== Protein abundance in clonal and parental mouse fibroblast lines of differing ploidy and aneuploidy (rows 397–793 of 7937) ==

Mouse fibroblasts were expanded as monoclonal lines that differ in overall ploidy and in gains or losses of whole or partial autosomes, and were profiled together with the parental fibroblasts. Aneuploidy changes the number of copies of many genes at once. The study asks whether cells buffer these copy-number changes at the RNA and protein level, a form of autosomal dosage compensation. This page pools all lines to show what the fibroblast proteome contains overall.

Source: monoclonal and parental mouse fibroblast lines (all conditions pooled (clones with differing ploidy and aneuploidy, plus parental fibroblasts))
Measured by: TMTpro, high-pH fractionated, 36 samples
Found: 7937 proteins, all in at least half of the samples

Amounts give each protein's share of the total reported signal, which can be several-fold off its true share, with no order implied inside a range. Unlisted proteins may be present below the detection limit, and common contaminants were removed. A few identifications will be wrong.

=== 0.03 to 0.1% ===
ATP-binding cassette sub-family E member 1 (Abce1) [P61222]; ATP-binding cassette sub-family F member 2 (Abcf2) [Q99LE6]; 3-ketoacyl-CoA thiolase, mitochondrial (Acaa2) [Q3UKH3]; Acetyl-CoA carboxylase 1 (Acaca) [Q5SWU9]; Complex I assembly factor ACAD9, mitochondrial (Acad9) [Q8JZN5]; Long-chain specific acyl-CoA dehydrogenase, mitochondrial (Acadl) [A0A0R4J083]; Medium-chain specific acyl-CoA dehydrogenase, mitochondrial (Acadm) [P45952]; submitted name: Apoptotic chromatin condensation inducer 1 (Acin1) [F6RJ39]; Acyl-coenzyme A thioesterase 9, mitochondrial (Acot9) [Q9R0X4]; Actin-related protein 2 (Actr2) [Q5SW83]; Mitochondrial inner membrane m-AAA protease component AFG3L2 (Afg3l2) [Q8JZQ2]; S-adenosylhomocysteine hydrolase-like protein 1 (Ahcyl1) [Q80SW1]; Apoptosis-inducing factor 1, mitochondrial (Aifm1) [Q9Z0X1]; Adenylate kinase isoenzyme 1 (Ak1) [Q9R0Y5]; Adenylate kinase 2, mitochondrial (Ak2) [Q9WTP6]; Aldo-keto reductase family 1 member A1 (Akr1a1) [Q3UJW9]; Acidic leucine-rich nuclear phosphoprotein 32 family member A (Anp32a) [O35381]; Annexin A4 (Anxa4) [P97429]; Annexin (Anxa7) [A0A2C9F2D2]; submitted name: MKIAA0899 protein (Ap2a2) [Q69ZW4].
AP complex subunit beta (Ap2b1) [Q5SWR1]; AP-3 complex subunit beta-1 (Ap3b1) [Q9Z1T1]; AP-3 complex subunit delta-1 (Ap3d1) [O54774]; Apoptosis inhibitor 5 (Api5) [O35841]; Rho GDP-dissociation inhibitor 1 (Arhgdia) [Q99PT1]; Rho guanine nucleotide exchange factor 2 (Arhgef2) [H3BJX8]; Actin-related protein 2/3 complex subunit (Arpc1b) [Q91Z25]; Argininosuccinate synthase (Ass1) [Q3UEJ7]; Atlastin-3 (Atl3) [Q91YH5]; Plasma membrane calcium-transporting ATPase 1 (Atp2b1) [G5E829]; ATP synthase subunit b (Atp5pb) [Q5I0W0]; ATP synthase peripheral stalk subunit d, mitochondrial (Atp5pd) [Q9DCX2]; ATP synthase peripheral stalk subunit OSCP, mitochondrial (Atp5po) [Q9DB20]; V-type proton ATPase catalytic subunit A (Atp6v1a) [P50516]; Ataxin-10 (Atxn10) [P28658]; Brain acid soluble protein 1 (Basp1) [Q91XV3]; Tyrosine-protein kinase BAZ1B (Baz1b) [Q9Z277]; B-cell receptor-associated protein (Bcap31) [Q3U9U5]; Gelsolin-like domain-containing protein (Capg) [Q3UJ44]; Calpain-1 catalytic subunit (Capn1) [O35350].
Caprin-1 (Caprin1) [Q60865]; Cysteine--tRNA ligase, cytoplasmic (Cars1) [Q9ER72]; Calpastatin (Cast) [P51125]; Catalase (Cat) [Q3TVZ1]; Caveolin-1 (Cav1) [P49817]; CD109 antigen (Cd109) [Q8R422]; CD44 antigen (Cd44) [A2APM2]; Hsp90 co-chaperone Cdc37 (Cdc37) [Q61081]; non-specific serine/threonine protein kinase (Cdc42bpb) [B2RQQ7]; Centrosomal protein of 170 kDa (Cep170) [Q6A065]; Chloride intracellular channel protein 1 (Clic1) [Q9Z1Q5]; Calponin (Cnn1) [B2RSH3]; CCR4-NOT transcription complex subunit 1 (Cnot1) [Q6ZQ08]; Protein canopy homolog 2 (Cnpy2) [Q9QXT0]; Collectin-12 (Colec12) [Q8K4Q8]; Procollagen galactosyltransferase 1 (Colgalt1) [Q8K297]; Coronin (Coro1b) [A2RS22]; Coronin (Coro1c) [Q3TEU8]; Cytochrome c oxidase subunit 4 (Cox4i1) [A2RSV8]; Cartilage-associated protein (Crtap) [Q9CYD3].
Exportin-2 (Cse1l) [Q9ERK4]; CTP synthase 1 (Ctps1) [P70698]; Carboxypeptidase (Ctsa) [G3X8T3]; Cathepsin B (Ctsb) [P10605]; Cullin-4B (Cul4b) [A2A432]; Cullin-7 (Cul7) [Q8VE73]; Cytoplasmic FMR1-interacting protein 1 (Cyfip1) [Q7TMB8]; Cytochrome P450 20A1 (Cyp20a1) [Q8BKE6]; Drebrin (Dbn1) [Q9QXS6]; Dynactin subunit 1 (Dctn1) [E9Q3M3]; Dynactin subunit 2 (Dctn2) [Q99KJ8]; ATP-dependent RNA helicase DDX18 (Ddx18) [Q8K363]; ATP-dependent RNA helicase DDX19A (Ddx19a) [Q61655]; Probable ATP-dependent RNA helicase DDX46 (Ddx46) [Q569Z5]; RNA helicase (Dhx15) [Q3TFE5]; Dihydrolipoyllysine-residue acetyltransferase component of pyruvate dehydrogenase complex, mitochondrial (Dlat) [Q8BMF4]; submitted name: Discs large MAGUK scaffold protein 1 (Dlg1) [H7BWY4]; dynamin GTPase (Dnm1) [A0A0J9YUN4]; Dynamin-1-like protein (Dnm1l) [Q8K1M6]; Aspartyl aminopeptidase (Dnpep) [Q3TVK3].
submitted name: Dedicator of cytokinesis 7 (Dock7) [A2A9M4]; Dipeptidyl peptidase 3 (Dpp3) [Q3THP1]; submitted name: Dystonin (Dst) [S4R1P5]; Destrin (Dstn) [Q9R0P5]; Cytoplasmic dynein 1 light intermediate chain 1 (Dync1li1) [Q8R1Q8]; submitted name: Dysferlin (Dysf) [A0A0N4SVX9]; Enoyl-CoA hydratase, mitochondrial (Echs1) [Q8BH95]; Proteasome adapter and scaffold protein ECM29 (Ecpas) [Q6PDI5]; Enhancer of mRNA-decapping protein 4 (Edc4) [G5E896]; Elongation factor 1-beta (Eef1b) [O70251]; Epidermal growth factor receptor (Egfr) [Q01279]; submitted name: EH-domain containing 1 (Ehd1) [Q8K1X5]; Eukaryotic translation initiation factor 2 subunit 2 (Eif2s2) [Q99L45]; Eukaryotic translation initiation factor 3 subunit D (Eif3d) [O70194]; Eukaryotic translation initiation factor 3 subunit E (Eif3e) [P60229]; Eukaryotic translation initiation factor 3 subunit H (Eif3h) [Q3THW7]; Eukaryotic translation initiation factor 3 subunit I (Eif3i) [Q9QZD9]; Eukaryotic initiation factor 4A-III (Eif4a3) [Q91VC3]; RRM domain-containing protein (Eif4b) [Q3TSY9]; Eukaryotic translation initiation factor 5 (Eif5) [P59325].
ELAV-like protein 1 (Elavl1) [P70372]; submitted name: Ectonucleotide pyrophosphatase/phosphodiesterase 1 (Enpp1) [A0A0R4J1Q7]; submitted name: 130kDa Protein 4.1B MEF cell isoform (Epb41l3) [A7YY80]; submitted name: ELKS/RAB6-interacting/CAST family member 1 (Erc1) [F8VPM7]; Endoplasmic reticulum-Golgi intermediate compartment protein (Ergic1) [Q69ZP5]; Endoplasmic reticulum resident protein 29 (Erp29) [P57759]; Extended synaptotagmin-2 (Esyt2) [Q3TZZ7]; Eukaryotic peptide chain release factor subunit 1 (Etf1) [Q3TDF8]; Electron transfer flavoprotein subunit alpha, mitochondrial (Etfa) [Q99LC5]; Electron transfer flavoprotein subunit beta (Etfb) [Q9DCW4]; dynamin GTPase (F8WIV5); FERM, ARHGEF and pleckstrin domain-containing protein 1 (Farp1) [F8VPU2]; Phenylalanine--tRNA ligase alpha subunit (Farsa) [Q8C0C7]; rRNA 2'-O-methyltransferase fibrillarin (Fbl) [P35550]; Fermitin family homolog 2 (Fermt2) [Q8CIB5]; Fumarate hydratase, mitochondrial (Fh) [P97807]; submitted name: Four and a half LIM domains 1 (Fhl1) [A2AEX8]; Four and a half LIM domains protein 2 (Fhl2) [O70433]; Peptidyl-prolyl cis-trans isomerase FKBP4 (Fkbp4) [P30416]; Peptidyl-prolyl cis-trans isomerase FKBP7 (Fkbp7) [O54998].
Protein flightless-1 homolog (Flii) [Q9JJ28]; Flotillin-2 (Flot2) [Q60634]; submitted name: Far upstream element (FUSE) binding protein 1 (Fubp1) [A0A0G2JGW9]; submitted name: Far upstream element (FUSE) binding protein 3 (Fubp3) [A2AJ72]; RNA-binding protein FXR1 (Fxr1) [Q61584]; submitted name: MKIAA4115 protein (G3bp1) [Q571F9]; Glucose-6-phosphate 1-dehydrogenase (G6pdx) [Q790Y8]; Lysosomal alpha-glucosidase (Gaa) [P70699]; Polypeptide N-acetylgalactosaminyltransferase (Galnt2) [Q3UM52]; Trifunctional purine biosynthetic protein adenosine-3 (Gart) [Q64737]; Glutamine--fructose-6-phosphate aminotransferase [isomerizing] 1 (Gfpt1) [P47856]; Beta-galactosidase (Glb1) [Q3TAW7]; GMP synthase (glutamine-hydrolyzing) (Gmps) [B2RRH9]; Guanine nucleotide-binding protein subunit alpha-11 (Gna11) [P21278]; Guanine nucleotide-binding protein G(i) subunit alpha-2 (Gnai2) [P08752]; Guanine nucleotide-binding protein G(s) subunit alpha isoforms short (Gnas) [P63094]; N-acetylglucosamine-6-sulfatase (Gns) [Q8BFR4]; Golgin subfamily A member 3 (Golga3) [P55937]; submitted name: Golgi integral membrane protein 4 (Golim4) [D3YVW2]; Aspartate aminotransferase, cytoplasmic (Got1) [P05201].
Glycerol-3-phosphate dehydrogenase, mitochondrial (Gpd2) [Q64521]; GrpE protein homolog 1, mitochondrial (Grpel1) [Q99LP6]; Eukaryotic peptide chain release factor GTP-binding subunit ERF3A (Gspt1) [Q8R050]; Glutathione S-transferase Mu 2 (Gstm2) [P15626]; Glutathione S-transferase omega-1 (Gsto1) [O09131]; submitted name: General transcription factor II I (Gtf2i) [Q3UHU8]; Histone H1.0 (H1-0) [P10922]; Histone H1.4 (H1-4) [P43274]; Histone H2A (H2ac25) [A2AB79]; Histone H2AX (H2ax) [P27661]; Trifunctional enzyme subunit beta, mitochondrial (Hadhb) [Q99JY0]; Histidine--tRNA ligase, cytoplasmic (Hars1) [Q3U890]; HEAT repeat-containing protein 1 (Heatr1) [G3X9B1]; E3 ubiquitin-protein ligase (Hectd1) [F8WIE5]; Beta-hexosaminidase subunit beta (Hexb) [P20060]; Huntingtin-interacting protein 1 (Hip1) [Q8VD75]; High mobility group protein B1 (Hmgb1) [Q3UBK2]; RRM domain-containing protein (Hnrnpc) [Q3U6P5]; submitted name: Heterogeneous nuclear ribonucleoprotein D (Hnrnpd) [G5E8G0]; RRM domain-containing protein (Hnrnpr) [Q3U8W9].
Peroxisomal multifunctional enzyme type 2 (Hsd17b4) [P51660]; Heat shock 70 kDa protein 1B (Hspa1b) [P17879]; Heat shock protein 105 kDa (Hsph1) [Q61699]; HECT-type E3 ubiquitin transferase (Huwe1) [A2AFQ0]; Isoleucine--tRNA ligase, mitochondrial (Iars2) [Q8BIJ6]; submitted name: Insulin degrading enzyme (Ide) [Q8CGB9]; Isocitrate dehydrogenase (Idh3a) [A0A1L1STE6]; submitted name: IKBKB interacting protein (Ikbip) [E9QMH7]; Scaffold protein ILK (Ilk) [O55222]; Importin-9 (Ipo9) [Q91YE6]; Integrin beta (Itgb5) [Q6PE70]; KN motif and ankyrin repeat domain-containing protein 2 (Kank2) [Q8BX02]; KH domain-containing, RNA-binding, signal transduction-associated protein 1 (Khdrbs1) [Q60749]; submitted name: Laminin, gamma 1 (Lamc1) [F8VQJ3]; Cytosol aminopeptidase (Lap3) [Q9CPY7]; La-related protein 1 (Larp1) [Q6ZQ58]; LIM and SH3 domain protein 1 (Lasp1) [Q61792]; Mitochondrial proton/calcium exchanger protein (Letm1) [Q9Z2I0]; L-type lectin-like domain-containing protein (Lman1) [Q3U944]; Lamin-B2 (Lmnb2) [P21619].
submitted name: LIM domain only 7 (Lmo7) [A0T1J8]; Leucyl-cystinyl aminopeptidase (Lnpep) [Q8C129]; Alpha-2-macroglobulin receptor-associated protein (Lrpap1) [A0A1S6GWI9]; Leukotriene A-4 hydrolase (Lta4h) [P24527]; Putative RNA-binding protein Luc7-like 2 (Luc7l2) [Q7TNC4]; Mesencephalic astrocyte-derived neurotrophic factor (Manf) [Q9CXI5]; Amine oxidase (Maoa) [Q3U2X5]; submitted name: Microtubule-associated protein 1 A (Map1a) [A2ARP8]; Microtubule-associated protein RP/EB family member 1 (Mapre1) [Q3U4H0]; Myristoylated alanine-rich C-kinase substrate (Marcks) [P26645]; Methionine--tRNA ligase, cytoplasmic (Mars1) [E9QB02]; DNA replication licensing factor MCM2 (Mcm2) [Q3UJN1]; DNA replication licensing factor MCM3 (Mcm3) [Q3UI57]; DNA replication licensing factor MCM6 (Mcm6) [Q3UC10]; Malate dehydrogenase, cytoplasmic (Mdh1) [P14152]; Matrix metalloproteinase-14 (Mmp14) [P53690]; Exosome RNA helicase MTR4 (Mtrex) [Q9CZU3]; Myosin regulatory light chain 12B (Myl12b) [Q3THE2]; Unconventional myosin-Id (Myo1d) [Q5SYD0]; Unconventional myosin-Ie (Myo1e) [E9Q634].
submitted name: Myosin IXb (Myo9b) [E9PZW8]; submitted name: N(alpha)-acetyltransferase 15, NatA auxiliary subunit (Naa15) [G3X8Y3]; Nucleosome assembly protein 1-like 1 (Nap1l1) [P28656]; Nck-associated protein 1 (Nckap1) [A2AS98]; Cytochrome c oxidase subunit NDUFA4 (Ndufa4) [Q62425]; NADH dehydrogenase [ubiquinone] flavoprotein 1, mitochondrial (Ndufv1) [Q91YT0]; Protein Niban 1 (Niban1) [Q3UW53]; BOS complex subunit NOMO1 (Nomo1) [Q6GQT9]; Nucleolar protein 58 (Nop58) [Q6DFW4]; tRNA (cytosine(34)-C(5))-methyltransferase (Nsun2) [A0A1S6GWH4]; Nucleobindin-1 (Nucb1) [A0A1C7CYU3]; Nuclear migration protein nudC (Nudc) [O35685]; Nuclear pore complex protein Nup133 (Nup133) [Q8R0G9]; submitted name: MKIAA0791 protein (Nup155) [Q6ZQ45]; submitted name: MKIAA0225 protein (Nup205) [Q6ZQG1]; Nuclear pore complex protein Nup93 (Nup93) [Q8BJ71]; Nuclear pore complex protein Nup98-Nup96 (Nup98) [A0A1B0GSX7]; Dynamin-like GTPase OPA1, mitochondrial (Opa1) [P58281]; Succinyl-CoA:3-ketoacid coenzyme A transferase 1, mitochondrial (Oxct1) [Q9D0K2]; Oxidation resistance protein 1 (Oxr1) [E9Q0A7].
Prolyl 3-hydroxylase 3 (P3h3) [Q8CG70]; procollagen-proline 4-dioxygenase (P4ha2) [Q5SX75]; Polyadenylate-binding protein (Pabpc4) [Q6PHQ9]; Protein kinase C and casein kinase substrate in neurons protein 2 (Pacsin2) [Q9WVE8]; Bifunctional phosphoribosylaminoimidazole carboxylase/phosphoribosylaminoimidazole succinocarboxamide synthetase (Paics) [Q9DCL9]; PALM2-AKAP2 fusion protein (Pakap) [O54931]; Palladin (Palld) [Q9ET54]; Poly [ADP-ribose] polymerase (Parp1) [Q3TX36]; Alpha-parvin (Parva) [Q9EPC1]; Proliferating cell nuclear antigen (Pcna) [Q542J9]; Prenylcysteine oxidase 1 (Pcyox1) [Q3TVT6]; Platelet-derived growth factor receptor beta (Pdgfrb) [E9QN12]; Pyruvate dehydrogenase E1 component subunit alpha (Pdha1) [Q3UFJ3]; Pyruvate dehydrogenase E1 component subunit beta, mitochondrial (Pdhb) [Q9D051]; Protein disulfide-isomerase A5 (Pdia5) [Q921X9]; PDZ and LIM domain protein 1 (Pdlim1) [O70400]; PDZ and LIM domain protein 5 (Pdlim5) [Q8CI51]; PDZ and LIM domain protein 7 (Pdlim7) [Q3TJD7]; Sister chromatid cohesion protein PDS5 homolog B (Pds5b) [Q4VA53]; submitted name: Pyridoxal-dependent decarboxylase domain containing 1 (Pdxdc1) [A0A0R4J034].
ATP-dependent 6-phosphofructokinase, liver type (Pfkl) [P12382]; 6-phosphogluconate dehydrogenase, decarboxylating (Pgd) [Q3UAG2]; Phosphoglucomutase-1 (Pgm1) [Q66JR7]; Pleckstrin homology-like domain family B member 2 (Phldb2) [Q8K1N2]; Cytosolic phospholipase A2 (Pla2g4a) [P47713]; Plexin-B2 (Plxnb2) [B2RXS4]; DNA-directed RNA polymerase II subunit RPB1 (Polr2a) [P08775]; NADPH--cytochrome P450 reductase (Por) [P37040]; Peptidyl-prolyl cis-trans isomerase D (Ppid) [Q9CR16]; Serine/threonine-protein phosphatase 2A 65 kDa regulatory subunit A alpha isoform (Ppp2r1a) [Q76MZ3]; Thioredoxin-dependent peroxide reductase, mitochondrial (Prdx3) [P20108]; Peroxiredoxin-5, mitochondrial (Prdx5) [P99029]; Glucosidase 2 subunit beta (Prkcsh) [O08795]; type I protein arginine methyltransferase (Prmt1) [Q8C2D7]; Pre-mRNA-processing factor 6 (Prpf6) [Q91YR7]; Proteasome subunit alpha type-1 (Psma1) [Q9R1P4]; Proteasome subunit alpha type-6 (Psma6) [Q9QUM9]; Proteasome subunit alpha type (Psma7) [Q3TN31]; 26S proteasome regulatory subunit 6A (Psmc3) [O88685]; 26S proteasome regulatory subunit 6B (Psmc4) [P54775].
26S proteasome regulatory subunit 8 (Psmc5) [A0A1S6GWH1]; submitted name: Proteasome (Prosome, macropain) 26S subunit, ATPase, 6 (Psmc6) [Q14AQ1]; 26S proteasome non-ATPase regulatory subunit 1 (Psmd1) [Q3TXS7]; 26S proteasome non-ATPase regulatory subunit 12 (Psmd12) [Q9D8W5]; 26S proteasome non-ATPase regulatory subunit 13 (Psmd13) [B2RT97]; 26S proteasome non-ATPase regulatory subunit 6 (Psmd6) [Q99JI4]; Poly(U)-binding-splicing factor PUF60 (Puf60) [Q3UEB3]; Alpha-1,4 glucan phosphorylase (Pygb) [Q3V3U0]; Procollagen-lysine,2-oxoglutarate 5-dioxygenase 1 (Q3UE11); Glutamine--tRNA ligase (Qars1) [Q8BML9]; Ras-related protein Rab-11B (Rab11b) [A0A068BFR3]; Ras-related protein Rab-14 (Rab14) [Q50HX4]; Ras-related protein Rab-2A (Rab2a) [Q0PD65]; RRM domain-containing protein (Raly) [Q3U3F6]; GTP-binding nuclear protein Ran (Ran) [P62827]; Ras-related protein Rap-1b (Rap1b) [Q99JI6]; RNA-binding protein 14 (Rbm14) [Q8C2Q3]; submitted name: RNA binding motif (RNP1, RRM) protein 3 (Rbm3) [Q8BG13]; RNA-binding motif protein, X chromosome (Rbmx) [Q9WV02]; RNA binding motif protein, X-linked-like-1 (Rbmxl1) [Q91VM5].
Reticulocalbin-3 (Rcn3) [Q8BH97]; Transforming protein RhoA (Rhoa) [Q4VAE6]; Ribonuclease inhibitor (Rnh1) [Q3UM23]; Large ribosomal subunit protein uL5 (Rpl11) [Q9CXW4]; Large ribosomal subunit protein uL11 (Rpl12) [Q5BLK0]; Large ribosomal subunit protein eL13 (Rpl13) [P47963]; Large ribosomal subunit protein eL15 (Rpl15) [Q9CZM2]; Large ribosomal subunit protein uL22 (Rpl17) [Q80V08]; submitted name: Rpl18 protein (Rpl18) [Q58EW0]; Large ribosomal subunit protein eL20 (Rpl18a) [P62717]; Large ribosomal subunit protein eL21 (Rpl21) [O09167]; Large ribosomal subunit protein eL24 (Rpl24) [Q3UW40]; Large ribosomal subunit protein uL24 (Rpl26) [Q4FZH2]; 60S ribosomal protein L27 (Rpl27) [Q5BLJ9]; Large ribosomal subunit protein eL28 (Rpl28) [Q5M9J8]; Large ribosomal subunit protein eL30 (Rpl30) [Q58DZ3]; Large ribosomal subunit protein eL31 (Rpl31) [Q5M9K9]; Large ribosomal subunit protein eL32 (Rpl32) [P62911]; Large ribosomal subunit protein eL34 (Rpl34) [Q9D1R9]; Large ribosomal subunit protein uL6 (Rpl9) [Q5EBQ6].
submitted name: Ribosomal protein S10 (Rps10) [Q5M9K7]; Small ribosomal subunit protein uS8 (Rps15a) [P62245]; Small ribosomal subunit protein eS17 (Rps17) [Q8BT90]; Small ribosomal subunit protein uS12 (Rps23) [Q9CZI5]; Small ribosomal subunit protein uS7 (Rps5) [P97461]; 40S ribosomal protein S6 (Rps6) [Q5BLK1]; Small ribosomal subunit protein eS7 (Rps7) [P62082]; Small ribosomal subunit protein eS8 (Rps8) [P62242]; RNA transcription, translation and transport factor protein (Rtraf) [Q4VA29]; RuvB-like 1 (Ruvbl1) [P60122]; RuvB-like helicase (Ruvbl2) [Q3UXP2]; submitted name: S100 calcium binding protein A4 (S100a4) [A0A0G2JGD2]; Protein S100-A6 (S100a6) [P14069]; Phosphatidylinositol-3-phosphatase SAC1 (Sacm1l) [A0A5F8MPK9]; submitted name: Scaffold attachment factor B (Safb) [S4R1M2]; Deoxynucleoside triphosphate triphosphohydrolase SAMHD1 (Samhd1) [Q60710]; Serine--tRNA ligase, cytoplasmic (Sars1) [P26638]; Sec1 family domain-containing protein 1 (Scfd1) [Q8BRF7]; Sterol carrier protein 2 (Scp2) [P32020]; Succinate dehydrogenase [ubiquinone] iron-sulfur subunit, mitochondrial (Sdhb) [Q3TE45].
Vesicle-trafficking protein SEC22b (Sec22b) [O08547]; submitted name: Sec23 interacting protein (Sec23ip) [G3X928]; submitted name: Sec24 related gene family, member D (S. cerevisiae) (Sec24d) [Q6NXL1]; Septin (Septin11) [A0A0J9YUL3]; Protein SET (Set) [Q9EQU5]; Splicing factor 3A subunit 1 (Sf3a1) [Q8K4Z5]; sphinganine-1-phosphate aldolase (Sgpl1) [Q3UDJ2]; submitted name: Solute carrier family 12, member 4 (Slc12a4) [F8WIJ0]; Electrogenic aspartate/glutamate antiporter SLC25A12, mitochondrial (Slc25a12) [Q8BH59]; Mitochondrial adenyl nucleotide antiporter SLC25A24 (Slc25a24) [Q8BMD8]; Amino acid transporter heavy chain SLC3A2 (Slc3a2) [P10852]; submitted name: SWI/SNF related, matrix associated, actin dependent regulator of chromatin, subfamily a, member 4 (Smarca4) [A0A0R4J170]; SWI/SNF complex subunit SMARCC2 (Smarcc2) [Q6PDG5]; Structural maintenance of chromosomes protein (Smc2) [Q3ULS2]; Structural maintenance of chromosomes flexible hinge domain-containing protein 1 (Smchd1) [Q6P5D8]; U1 small nuclear ribonucleoprotein 70 kDa (Snrnp70) [Q62376]; Sorting nexin-1 (Snx1) [Q3U4S1]; Sorting nexin-2 (Snx2) [Q9CWK8]; Sorting nexin-6 (Snx6) [Q6P8X1]; Superoxide dismutase (Sod2) [Q4FJX9].
submitted name: Son DNA binding protein (Son) [H9KV00]; SPARC (Sparc) [A0A1L1SSH9]; FAD/NAD(P)-binding domain-containing protein (Sqor) [Q3UDS4]; Signal recognition particle subunit SRP54 (Srp54) [P14576]; Signal recognition particle receptor subunit alpha (Srpra) [Q9DBG7]; Serine/arginine repetitive matrix protein 2 (Srrm2) [Q8BTI8]; Serrate RNA effector molecule homolog (Srrt) [Q99MR6]; Serine/arginine-rich splicing factor 1 (Srsf1) [H7BX95]; Serine/arginine-rich splicing factor 3 (Srsf3) [P84104]; Serine/arginine-rich splicing factor 6 (Srsf6) [Q3TWW8]; FACT complex subunit SSRP1 (Ssrp1) [Q08943]; Hsc70-interacting protein (St13) [Q99L47]; Signal transducer and activator of transcription 3 (Stat3) [P42227]; Stathmin (Stmn1) [Q545B6]; Succinate--CoA ligase [ADP/GDP-forming] subunit alpha, mitochondrial (Suclg1) [Q9WUM5]; Succinate--CoA ligase [GDP-forming] subunit beta, mitochondrial (Suclg2) [Q9Z2I8]; SUN domain-containing protein 2 (Sun2) [Q8BJS4]; Switch-associated protein 70 (Swap70) [Q6A028]; Nesprin-3 (Syne3) [Q4FZC9]; TAR DNA-binding protein 43 (Tardbp) [Q921F2].
submitted name: Treacle ribosome biogenesis factor 1 (Tcof1) [H3BL37]; Transferrin receptor protein 1 (Tfrc) [Q62351]; Thimet oligopeptidase (Thop1) [A0A0R4IZY0]; submitted name: Tight junction protein 1 (Tjp1) [B9EHJ3]; Transmembrane emp24 domain-containing protein 10 (Tmed10) [Q9D1D4]; Transmembrane emp24 domain-containing protein 9 (Tmed9) [Q99KF1]; Transmembrane protein 43 (Tmem43) [Q9DBS1]; Tropomodulin-3 (Tmod3) [Q3TFA9]; Lamina-associated polypeptide 2, isoforms alpha/zeta (Tmpo) [Q61033]; Tenascin (Tnc) [Q80YX1]; Transportin-1 (Tnpo1) [Q8BFY9]; Tensin-1 (Tns1) [E9Q0S6]; DNA topoisomerase 1 (Top1) [Q04750]; submitted name: Tropomyosin 3, gamma (Tpm3) [E9Q5J9]; Translationally-controlled tumor protein (Tpt1) [P63028]; submitted name: Thyroid hormone receptor interactor 11 (Trip11) [E9Q512]; Tubulin beta-5 chain (Tubb5) [P99024]; Tubulin beta-6 chain (Tubb6) [Q922F4]; Thioredoxin (Txn) [P10639]; SUMO-activating enzyme subunit 2 (Uba2) [Q9Z1F9].
E3 ubiquitin-protein ligase UBR4 (Ubr4) [A2AN08]; submitted name: Upstream binding transcription factor, RNA polymerase I (Ubtf) [A2AWT5]; UDP-glucose 6-dehydrogenase (Ugdh) [Q3TJ71]; UTP--glucose-1-phosphate uridylyltransferase (Ugp2) [Q91ZJ5]; Cytochrome b-c1 complex subunit 1, mitochondrial (Uqcrc1) [Q3TIC8]; General vesicular transport factor p115 (Uso1) [Q9Z1Z0]; Ubiquitin carboxyl-terminal hydrolase 5 (Usp5) [P56399]; Vesicle-associated membrane protein-associated protein A (Vapa) [Q9WV55]; Enoyl reductase (ER) domain-containing protein (Vat1) [Q3TXD3]; Vascular cell adhesion protein 1 (Vcam1) [P29533]; Vacuolar protein sorting-associated protein 35 (Vps35) [Q3TJ43]; von Willebrand factor A domain-containing protein 5A (Vwa5a) [Q99KC8]; submitted name: X-prolyl aminopeptidase (aminopeptidase P) 1, soluble (Xpnpep1) [Q3UE92]; Exportin-1 (Xpo1) [Q6P5F9]; 14-3-3 protein eta (Ywhah) [P68510]; 14-3-3 protein theta (Ywhaq) [P68254]; Zyxin (Zyx) [Q3TCR9].